Proteome of mock-transfected human Caco-2 colorectal cells in serum-free medium (rows 1–348 of 4186)

Caco-2 is a human colorectal adenocarcinoma line widely used as a model of intestinal epithelium. In this sample the cells went through the transfection procedure with buffer alone instead of a KRAS plasmid, and were then kept unstimulated for 18 hours in serum-free minimal medium. This makes the sample a baseline for cells that express only their own RAS proteins. The cells were lysed in a mild NP-40 buffer and the cleared lysate was analysed directly.

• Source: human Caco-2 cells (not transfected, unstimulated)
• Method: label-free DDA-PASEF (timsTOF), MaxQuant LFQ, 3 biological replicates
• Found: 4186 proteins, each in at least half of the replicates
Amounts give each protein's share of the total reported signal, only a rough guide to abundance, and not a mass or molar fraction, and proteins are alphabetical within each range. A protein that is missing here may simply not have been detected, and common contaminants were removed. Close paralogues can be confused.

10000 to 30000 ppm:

| Gene name | Accession | Protein name |
| --- | --- | --- |
| ACTG1 | P63261 | Actin, cytoplasmic 2 |
| EEF1A1/EEF1A1P5 | P68104 | Elongation factor 1-alpha 1 |
| GAPDH | P04406 | Glyceraldehyde-3-phosphate dehydrogenase |
| TUBA1B | P68363 | Tubulin alpha-1B chain |

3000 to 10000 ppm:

| Gene | Accession | Protein |
| --- | --- | --- |
| ACTC1/ACTA1/ACTG2/… | P68032 | Actin, alpha cardiac muscle 1 |
| AGR2 | O95994 | Anterior gradient protein 2 homolog |
| AHCY | P23526 | Adenosylhomocysteinase |
| ANXA2/ANXA2P2 | P07355 | Annexin A2 |
| CFL1 | P23528 | Cofilin-1 |
| CLIC1 | O00299 | Chloride intracellular channel protein 1 |
| EEF1B2 | P24534 | Elongation factor 1-beta |
| ENO1 | P06733 | Alpha-enolase |
| EPS8L2 | Q9H6S3 | Epidermal growth factor receptor kinase substrate 8-like protein 2 |
| GSTP1 | P09211 | Glutathione S-transferase P |
| HMGB1/HMGB1P1 | P09429 | High mobility group protein B1 |
| HSP90AA1 | P07900 | Heat shock protein HSP 90-alpha |
| HSP90AB1 | P08238 | Heat shock protein HSP 90-beta |
| HSP90B1 | P14625 | Endoplasmin |
| HSPA5 | P11021 | Endoplasmic reticulum chaperone BiP |
| HSPA6/HSPA7 | P17066 | Heat shock 70 kDa protein 6 |
| HSPA8 | P11142 | Heat shock cognate 71 kDa protein |
| HSPD1 | P10809 | 60 kDa heat shock protein, mitochondrial |
| KRT18 | P05783 | Keratin, type I cytoskeletal 18 |
| KRT19 | P08727 | Keratin, type I cytoskeletal 19 |
| KRT8 | P05787 | Keratin, type II cytoskeletal 8 |
| LDHA | P00338 | L-lactate dehydrogenase A chain |
| LDHB | P07195 | L-lactate dehydrogenase B chain |
| PKM | P14618 | Pyruvate kinase PKM |
| PRDX1 | Q06830 | Peroxiredoxin-1 |
| RPL19 | P84098 | Large ribosomal subunit protein eL19 |
| SERPINH1 | P50454 | Serpin H1 |
| TMSB10 | P63313 | Thymosin beta-10 |
| TUBB | P07437 | Tubulin beta chain |
| TUBB4B | P68371 | Tubulin beta-4B chain |
| YWHAE | P62258 | 14-3-3 protein epsilon |

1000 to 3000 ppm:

| Gene name | Accession | Description |
| --- | --- | --- |
| ACAT1 | P24752 | Acetyl-CoA acetyltransferase, mitochondrial |
| ACTN4 | O43707 | Alpha-actinin-4 |
| ALDOA | P04075 | Fructose-bisphosphate aldolase A |
| ALDOC | P09972 | Fructose-bisphosphate aldolase C |
| ANXA5 | P08758 | Annexin A5 |
| ARF4 | P18085 | ADP-ribosylation factor 4 |
| ATIC | P31939 | Bifunctional purine biosynthesis protein ATIC |
| ATM | Q13315 | Serine-protein kinase ATM |
| ATP6V1E1/ATP6V1E2 | P36543 | V-type proton ATPase subunit E 1 |
| CALR | P27797 | Calreticulin |
| CANX | P27824 | Calnexin |
| CCT2 | P78371 | T-complex protein 1 subunit beta |
| CCT3 | P49368 | T-complex protein 1 subunit gamma |
| CCT4 | P50991 | T-complex protein 1 subunit delta |
| CCT5 | P48643 | T-complex protein 1 subunit epsilon |
| CCT6A | P40227 | T-complex protein 1 subunit zeta |
| CCT7 | Q99832 | T-complex protein 1 subunit eta |
| CCT8 | P50990 | T-complex protein 1 subunit theta |
| CHORDC1 | Q9UHD1 | Cysteine and histidine-rich domain-containing protein 1 |
| CKB | P12277 | Creatine kinase B-type |
| CSE1L | P55060 | Exportin-2 |
| CTSD | P07339 | Cathepsin D |
| CTTN | Q14247 | Src substrate cortactin |
| DBI | P07108 | Acyl-CoA-binding protein |
| EEF1D | P29692 | Elongation factor 1-delta |
| EEF1G | P26641 | Elongation factor 1-gamma |
| EEF2 | P13639 | Elongation factor 2 |
| EIF4A1 | P60842 | Eukaryotic initiation factor 4A-I |
| EIF6 | P56537 | Eukaryotic translation initiation factor 6 |
| ETFA | P13804 | Electron transfer flavoprotein subunit alpha, mitochondrial |
| EZR | P15311 | Ezrin |
| FASN | P49327 | Fatty acid synthase |
| FIG4 | Q92562 | Polyphosphoinositide phosphatase |
| FKBP3 | Q00688 | Peptidyl-prolyl cis-trans isomerase FKBP3 |
| FKBP4 | Q02790 | Peptidyl-prolyl cis-trans isomerase FKBP4 |
| FLNA | P21333 | Filamin-A |
| FLNB | O75369 | Filamin-B |
| GANAB | Q14697 | Neutral alpha-glucosidase AB |
| GDI2 | P50395 | Rab GDP dissociation inhibitor beta |
| GLUD1/GLUD2 | P00367 | Glutamate dehydrogenase 1, mitochondrial |
| GOLGB1 | Q14789 | Golgin subfamily B member 1 |
| GPI | P06744 | Glucose-6-phosphate isomerase |
| GSTO1 | P78417 | Glutathione S-transferase omega-1 |
| HNRNPD | Q14103 | Heterogeneous nuclear ribonucleoprotein D0 |
| HNRNPF | P52597 | Heterogeneous nuclear ribonucleoprotein F |
| HNRNPH1 | P31943 | Heterogeneous nuclear ribonucleoprotein H |
| HNRNPK | P61978 | Heterogeneous nuclear ribonucleoprotein K |
| HNRNPM | P52272 | Heterogeneous nuclear ribonucleoprotein M |
| HSP90AB2P | Q58FF8 | Putative heat shock protein HSP 90-beta 2 |
| HSPA1A/HSPA1B | P0DMV8 | Heat shock 70 kDa protein 1A |
| HSPA4 | P34932 | Heat shock 70 kDa protein 4 |
| HSPA9 | P38646 | Stress-70 protein, mitochondrial |
| HSPE1 | P61604 | 10 kDa heat shock protein, mitochondrial |
| IDH1 | O75874 | Isocitrate dehydrogenase [NADP] cytoplasmic |
| IGF2BP1 | Q9NZI8 | Insulin-like growth factor 2 mRNA-binding protein 1 |
| KHNYN | O15037 | Protein KHNYN |
| KPNB1 | Q14974 | Importin subunit beta-1 |
| LAMC1 | P11047 | Laminin subunit gamma-1 |
| MAPRE1 | Q15691 | Microtubule-associated protein RP/EB family member 1 |
| MDH1 | P40925 | Malate dehydrogenase, cytoplasmic |
| MDH2 | P40926 | Malate dehydrogenase, mitochondrial |
| MYH9 | P35579 | Myosin-9 |
| MYL6 | P60660 | Myosin light polypeptide 6 |
| NACA | Q13765 | Nascent polypeptide-associated complex subunit alpha |
| NAP1L1 | P55209 | Nucleosome assembly protein 1-like 1 |
| NME2 | P22392 | Nucleoside diphosphate kinase B |
| NONO | Q15233 | Non-POU domain-containing octamer-binding protein |
| NPM1 | P06748 | Nucleophosmin |
| OGFR | Q9NZT2 | Opioid growth factor receptor |
| P4HB | P07237 | Protein disulfide-isomerase |
| PA2G4 | Q9UQ80 | Proliferation-associated protein 2G4 |
| PAICS | P22234 | Bifunctional phosphoribosylaminoimidazole carboxylase/phosphoribosylaminoimidazole succinocarboxamide synthetase |
| PCBP1 | Q15365 | Poly(rC)-binding protein 1 |
| PCNA | P12004 | Proliferating cell nuclear antigen |
| PDIA3 | P30101 | Protein disulfide-isomerase A3 |
| PDIA4 | P13667 | Protein disulfide-isomerase A4 |
| PDIA6 | Q15084 | Protein disulfide-isomerase A6 |
| PFN1 | P07737 | Profilin-1 |
| PGAM1 | P18669 | Phosphoglycerate mutase 1 |
| PGK1 | P00558 | Phosphoglycerate kinase 1 |
| PPIA | P62937 | Peptidyl-prolyl cis-trans isomerase A |
| PPIB | P23284 | Peptidyl-prolyl cis-trans isomerase B |
| PRDX2 | P32119 | Peroxiredoxin-2 |
| PRDX3 | P30048 | Thioredoxin-dependent peroxide reductase, mitochondrial |
| PRDX6 | P30041 | Peroxiredoxin-6 |
| PTMA | P06454 | Prothymosin alpha |
| RACK1 | P63244 | Small ribosomal subunit protein RACK1 |
| RAN | P62826 | GTP-binding nuclear protein Ran |
| RFC2 | P35250 | Replication factor C subunit 2 |
| RPL10A | P62906 | Large ribosomal subunit protein uL1 |
| RPL11 | P62913 | Large ribosomal subunit protein uL5 |
| RPL13 | P26373 | Large ribosomal subunit protein eL13 |
| RPL15 | P61313 | Large ribosomal subunit protein eL15 |
| RPL17 | P18621 | Large ribosomal subunit protein uL22 |
| RPL18 | Q07020 | Large ribosomal subunit protein eL18 |
| RPL21 | P46778 | Large ribosomal subunit protein eL21 |
| RPL23 | P62829 | Large ribosomal subunit protein uL14 |
| RPL28 | P46779 | Large ribosomal subunit protein eL28 |
| RPL29 | P47914 | Large ribosomal subunit protein eL29 |
| RPL3 | P39023 | Large ribosomal subunit protein uL3 |
| RPL30 | P62888 | Large ribosomal subunit protein eL30 |
| RPL37A | P61513 | Large ribosomal subunit protein eL43 |
| RPL38 | P63173 | Large ribosomal subunit protein eL38 |
| RPL4 | P36578 | Large ribosomal subunit protein uL4 |
| RPL5 | P46777 | Large ribosomal subunit protein uL18 |
| RPL6 | Q02878 | Large ribosomal subunit protein eL6 |
| RPL7 | P18124 | Large ribosomal subunit protein uL30 |
| RPL7A | P62424 | Large ribosomal subunit protein eL8 |
| RPLP0/RPLP0P6 | P05388 | Large ribosomal subunit protein uL10 |
| RPLP2 | P05387 | Large ribosomal subunit protein P2 |
| RPS13 | P62277 | Small ribosomal subunit protein uS15 |
| RPS14 | P62263 | Small ribosomal subunit protein uS11 |
| RPS15A | P62244 | Small ribosomal subunit protein uS8 |
| RPS16 | P62249 | Small ribosomal subunit protein uS9 |
| RPS18 | P62269 | Small ribosomal subunit protein uS13 |
| RPS19 | P39019 | Small ribosomal subunit protein eS19 |
| RPS2 | P15880 | Small ribosomal subunit protein uS5 |
| RPS20 | P60866 | Small ribosomal subunit protein uS10 |
| RPS24 | P62847 | Small ribosomal subunit protein eS24 |
| RPS26/RPS26P11 | P62854 | Small ribosomal subunit protein eS26 |
| RPS27 | P42677 | Small ribosomal subunit protein eS27 |
| RPS27A/UBB/UBC | P62979 | Ubiquitin-ribosomal protein eS31 fusion protein |
| RPS29 | P62273 | Small ribosomal subunit protein uS14 |
| RPS3 | P23396 | Small ribosomal subunit protein uS3 |
| RPS3A | P61247 | Small ribosomal subunit protein eS1 |
| RPS4X | P62701 | Small ribosomal subunit protein eS4, X isoform |
| RPS7 | P62081 | Small ribosomal subunit protein eS7 |
| RPS8 | P62241 | Small ribosomal subunit protein eS8 |
| RPS9 | P46781 | Small ribosomal subunit protein uS4 |
| RPSA | P08865 | Small ribosomal subunit protein uS2 |
| RRBP1 | Q9P2E9 | Ribosome-binding protein 1 |
| S100A10 | P60903 | Protein S100-A10 |
| SET/SETSIP | Q01105 | Protein SET |
| SRSF2 | Q01130 | Serine/arginine-rich splicing factor 2 |
| SSB | P05455 | Lupus La protein |
| STIP1 | P31948 | Stress-induced-phosphoprotein 1 |
| SUCLG1 | P53597 | Succinate--CoA ligase [ADP/GDP-forming] subunit alpha, mitochondrial |
| TAGLN | Q01995 | Transgelin |
| TAGLN2 | P37802 | Transgelin-2 |
| TCOF1 | Q13428 | Treacle protein |
| TCP1 | P17987 | T-complex protein 1 subunit alpha |
| TKT | P29401 | Transketolase |
| TMSB4X | P62328 | Thymosin beta-4 |
| TPI1 | P60174 | Triosephosphate isomerase |
| TPM3 | P06753 | Tropomyosin alpha-3 chain |
| TPT1 | P13693 | Translationally-controlled tumor protein |
| TRIM28 | Q13263 | Transcription intermediary factor 1-beta |
| TUBB2B | Q9BVA1 | Tubulin beta-2B chain |
| TUFM | P49411 | Elongation factor Tu, mitochondrial |
| TXN | P10599 | Thioredoxin |
| UBE2N/UBE2NL | P61088 | Ubiquitin-conjugating enzyme E2 N |
| VIL1 | P09327 | Villin-1 |
| XRCC5 | P13010 | X-ray repair cross-complementing protein 5 |
| XRCC6 | P12956 | X-ray repair cross-complementing protein 6 |
| YWHAB | P31946 | 14-3-3 protein beta/alpha |
| YWHAG | P61981 | 14-3-3 protein gamma |
| YWHAQ | P27348 | 14-3-3 protein theta |
| YWHAZ | P63104 | 14-3-3 protein zeta/delta |

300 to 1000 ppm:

| Gene | Accession | Name |
| --- | --- | --- |
| AARS1 | P49588 | Alanine--tRNA ligase, cytoplasmic |
| ACAA2 | P42765 | 3-ketoacyl-CoA thiolase, mitochondrial |
| ACAT2 | Q9BWD1 | Acetyl-CoA acetyltransferase, cytosolic |
| ACLY | P53396 | ATP-citrate synthase |
| ACSL3 | O95573 | Fatty acid CoA ligase Acsl3 |
| ACTL8 | Q9H568 | Actin-like protein 8 |
| ACTN1 | P12814 | Alpha-actinin-1 |
| ACTR2 | P61160 | Actin-related protein 2 |
| AHNAK | Q09666 | Neuroblast differentiation-associated protein AHNAK |
| ALDH18A1 | P54886 | Delta-1-pyrroline-5-carboxylate synthase |
| ALDH2 | P05091 | Aldehyde dehydrogenase, mitochondrial |
| ALDH7A1 | P49419 | Alpha-aminoadipic semialdehyde dehydrogenase |
| ANP32B | Q92688 | Acidic leucine-rich nuclear phosphoprotein 32 family member B |
| ANXA3 | P12429 | Annexin A3 |
| APRT | P07741 | Adenine phosphoribosyltransferase |
| ARCN1 | P48444 | Coatomer subunit delta |
| ARHGDIA | P52565 | Rho GDP-dissociation inhibitor 1 |
| ARPC4 | P59998 | Actin-related protein 2/3 complex subunit 4 |
| ATP5F1B | P06576 | ATP synthase F(1) complex subunit beta, mitochondrial |
| AURKB | Q96GD4 | Aurora kinase B |
| C1QBP | Q07021 | Complement component 1 Q subcomponent-binding protein, mitochondrial |
| CAND1 | Q86VP6 | Cullin-associated NEDD8-dissociated protein 1 |
| CBX3 | Q13185 | Chromobox protein homolog 3 |
| CDK1 | P06493 | Cyclin-dependent kinase 1 |
| CENPF | P49454 | Centromere protein F |
| CLTC | Q00610 | Clathrin heavy chain 1 |
| COPG1 | Q9Y678 | Coatomer subunit gamma-1 |
| CPNE1 | Q99829 | Copine-1 |
| DARS1 | P14868 | Aspartate--tRNA ligase, cytoplasmic |
| DDX19A | Q9NUU7 | ATP-dependent RNA helicase DDX19A |
| DDX39B | Q13838 | Spliceosome RNA helicase DDX39B |
| DHCR7 | Q9UBM7 | 7-dehydrocholesterol reductase |
| DPP3 | Q9NY33 | Dipeptidyl peptidase 3 |
| DPYSL2 | Q16555 | Dihydropyrimidinase-related protein 2 |
| ECHS1 | P30084 | Enoyl-CoA hydratase, mitochondrial |
| EIF2S1 | P05198 | Eukaryotic translation initiation factor 2 subunit 1 |
| EIF2S3/EIF2S3B | P41091 | Eukaryotic translation initiation factor 2 subunit 3 |
| EIF3I | Q13347 | Eukaryotic translation initiation factor 3 subunit I |
| EIF3M | Q7L2H7 | Eukaryotic translation initiation factor 3 subunit M |
| EIF4H | Q15056 | Eukaryotic translation initiation factor 4H |
| EIF5A/EIF5AL1 | P63241 | Eukaryotic translation initiation factor 5A-1 |
| ERP29 | P30040 | Endoplasmic reticulum resident protein 29 |
| FH | P07954 | Fumarate hydratase, mitochondrial |
| G3BP1 | Q13283 | Ras GTPase-activating protein-binding protein 1 |
| GFPT1 | Q06210 | Glutamine--fructose-6-phosphate aminotransferase [isomerizing] 1 |
| HDGF | P51858 | Hepatoma-derived growth factor |
| HMGB2 | P26583 | High mobility group protein B2 |
| HMGCS1 | Q01581 | Hydroxymethylglutaryl-CoA synthase, cytoplasmic |
| HNRNPA1/HNRNPA1L2 | P09651 | Heterogeneous nuclear ribonucleoprotein A1 |
| HNRNPA2B1 | P22626 | Heterogeneous nuclear ribonucleoproteins A2/B1 |
| HNRNPAB | Q99729 | Heterogeneous nuclear ribonucleoprotein A/B |
| HNRNPU | Q00839 | Heterogeneous nuclear ribonucleoprotein U |
| HSD17B12 | Q53GQ0 | Very-long-chain 3-oxoacyl-CoA reductase |
| HSDL2 | Q6YN16 | Hydroxysteroid dehydrogenase-like protein 2 |
| HSPH1 | Q92598 | Heat shock protein 105 kDa |
| HYOU1 | Q9Y4L1 | Hypoxia up-regulated protein 1 |
| IMPDH2 | P12268 | Inosine-5'-monophosphate dehydrogenase 2 |
| IQGAP2 | Q13576 | Ras GTPase-activating-like protein IQGAP2 |
| KARS1 | Q15046 | Lysine--tRNA ligase |
| KHDRBS1 | Q07666 | KH domain-containing, RNA-binding, signal transduction-associated protein 1 |
| LRPPRC | P42704 | Leucine-rich PPR motif-containing protein, mitochondrial |
| LRRC59 | Q96AG4 | Leucine-rich repeat-containing protein 59 |
| MARCKS | P29966 | Myristoylated alanine-rich C-kinase substrate |
| MARS1 | P56192 | Methionine--tRNA ligase, cytoplasmic |
| MCM4 | P33991 | DNA replication licensing factor MCM4 |
| MYL12A/MYL12B | P19105 | Myosin regulatory light chain 12A |
| NAP1L4 | Q99733 | Nucleosome assembly protein 1-like 4 |
| NCL | P19338 | Nucleolin |
| NHERF1 | O14745 | Na(+)/H(+) exchange regulatory cofactor NHE-RF1 |
| NUDC | Q9Y266 | Nuclear migration protein nudC |
| NUDT21 | O43809 | Cleavage and polyadenylation specificity factor subunit 5 |
| OAT | P04181 | Ornithine aminotransferase, mitochondrial |
| OLA1 | Q9NTK5 | Obg-like ATPase 1 |
| PABPC1/PABPC3 | P11940 | Polyadenylate-binding protein 1 |
| PARP1 | P09874 | Poly [ADP-ribose] polymerase 1 |
| PCBP2 | Q15366 | Poly(rC)-binding protein 2 |
| PFKP | Q01813 | ATP-dependent 6-phosphofructokinase, platelet type |
| PGD | P52209 | 6-phosphogluconate dehydrogenase, decarboxylating |
| PHGDH | O43175 | D-3-phosphoglycerate dehydrogenase |
| PPA1 | Q15181 | Inorganic pyrophosphatase |
| PPP2CA/PPP2CB | P67775 | Serine/threonine-protein phosphatase 2A catalytic subunit alpha isoform |
| PPP2R1A | P30153 | Serine/threonine-protein phosphatase 2A 65 kDa regulatory subunit A alpha isoform |
| PRKCD | Q05655 | Protein kinase C delta type |
| PRKCSH | P14314 | Glucosidase 2 subunit beta |
| PRMT1 | Q99873 | Protein arginine N-methyltransferase 1 |
| PSMA1 | P25786 | Proteasome subunit alpha type-1 |
| PSMA7 | O14818 | Proteasome subunit alpha type-7 |
| PSMB1 | P20618 | Proteasome subunit beta type-1 |
| PSMB2 | P49721 | Proteasome subunit beta type-2 |
| PSMB3 | P49720 | Proteasome subunit beta type-3 |
| PSMB4 | P28070 | Proteasome subunit beta type-4 |
| PSMB5 | P28074 | Proteasome subunit beta type-5 |
| PSMC3 | P17980 | 26S proteasome regulatory subunit 6A |
| PSMC6 | P62333 | 26S proteasome regulatory subunit 10B |
| PSMD11 | O00231 | 26S proteasome non-ATPase regulatory subunit 11 |
| PSMD3 | O43242 | 26S proteasome non-ATPase regulatory subunit 3 |
| PSME3 | P61289 | Proteasome activator complex subunit 3 |
| PTBP1 | P26599 | Polypyrimidine tract-binding protein 1 |
| PTGES3 | Q15185 | Prostaglandin E synthase 3 |
| PTPRS | Q13332 | Receptor-type tyrosine-protein phosphatase S |
| PUF60 | Q9UHX1 | Poly(U)-binding-splicing factor PUF60 |
| RAB1A | P62820 | Ras-related protein Rab-1A |
| RANBP1 | P43487 | Ran-specific GTPase-activating protein |
| RARS1 | P54136 | Arginine--tRNA ligase, cytoplasmic |
| RNH1 | P13489 | Ribonuclease inhibitor |
| RPL10 | P27635 | Large ribosomal subunit protein uL16 |
| RPL13A | P40429 | Large ribosomal subunit protein uL13 |
| RPL14 | P50914 | Large ribosomal subunit protein eL14 |
| RPL18A | Q02543 | Large ribosomal subunit protein eL20 |
| RPL22 | P35268 | Large ribosomal subunit protein eL22 |
| RPL23A | P62750 | Large ribosomal subunit protein uL23 |
| RPL27 | P61353 | Large ribosomal subunit protein eL27 |
| RPL31 | P62899 | Large ribosomal subunit protein eL31 |
| RPL32 | P62910 | Large ribosomal subunit protein eL32 |
| RPL36 | Q9Y3U8 | Large ribosomal subunit protein eL36 |
| RPL36A | P83881 | Large ribosomal subunit protein eL42 |
| RPL8 | P62917 | Large ribosomal subunit protein uL2 |
| RPL9 | P32969 | Large ribosomal subunit protein uL6 |
| RPN1 | P04843 | Dolichyl-diphosphooligosaccharide--protein glycosyltransferase subunit 1 |
| RPS11 | P62280 | Small ribosomal subunit protein uS17 |
| RPS12 | P25398 | Small ribosomal subunit protein eS12 |
| RPS15 | P62841 | Small ribosomal subunit protein uS19 |
| RPS17 | P08708 | Small ribosomal subunit protein eS17 |
| RPS23 | P62266 | Small ribosomal subunit protein uS12 |
| RPS25 | P62851 | Small ribosomal subunit protein eS25 |
| RPS5 | P46782 | Small ribosomal subunit protein uS7 |
| RPS6 | P62753 | Small ribosomal subunit protein eS6 |
| RTN4 | Q9NQC3 | Reticulon-4 |
| SERBP1 | Q8NC51 | SERPINE1 mRNA-binding protein 1 |
| SFPQ | P23246 | Splicing factor, proline- and glutamine-rich |
| SLC2A1 | P11166 | Solute carrier family 2, facilitated glucose transporter member 1 |
| SLC2A3 | P11169 | Solute carrier family 2, facilitated glucose transporter member 3 |
| SND1 | Q7KZF4 | Staphylococcal nuclease domain-containing protein 1 |
| SORD | Q00796 | Sorbitol dehydrogenase |
| STARD10 | Q9Y365 | START domain-containing protein 10 |
| STRAP | Q9Y3F4 | Serine-threonine kinase receptor-associated protein |
| SUMO2 | P61956 | Small ubiquitin-related modifier 2 |
| TALDO1 | P37837 | Transaldolase |
| TARS1 | P26639 | Threonine--tRNA ligase 1, cytoplasmic |
| TGM2 | P21980 | Protein-glutamine gamma-glutamyltransferase 2 |
| TMEM63A | O94886 | Mechanosensitive cation channel TMEM63A |
| TPD52L2 | O43399 | Tumor protein D54 |
| TRANK1 | O15050 | TPR and ankyrin repeat-containing protein 1 |
| TRAP1 | Q12931 | Heat shock protein 75 kDa, mitochondrial |
| TRPC6 | Q9Y210 | Short transient receptor potential channel 6 |
| TUBA1C | Q9BQE3 | Tubulin alpha-1C chain |
| UBA1 | P22314 | Ubiquitin-like modifier-activating enzyme 1 |
| UBA2 | Q9UBT2 | SUMO-activating enzyme subunit 2 |
| UBE2V1 | Q13404 | Ubiquitin-conjugating enzyme E2 variant 1 |
| UGDH | O60701 | UDP-glucose 6-dehydrogenase |
| USP5 | P45974 | Ubiquitin carboxyl-terminal hydrolase 5 |
| VCP | P55072 | Transitional endoplasmic reticulum ATPase |
| VPS35 | Q96QK1 | Vacuolar protein sorting-associated protein 35 |
| YBX1 | P67809 | Y-box-binding protein 1 |
| YBX3 | P16989 | Y-box-binding protein 3 |

Keratins 8, 18 and 19, AGR2, EPS8L2 and ezrin rank high, consistent with a simple columnar epithelial cell. Glycolytic enzymes such as GAPDH, LDHA and LDHB are also prominent, alongside heat-shock chaperones and ribosomal proteins. Only the detergent-soluble fraction was measured, so insoluble material is likely under-represented.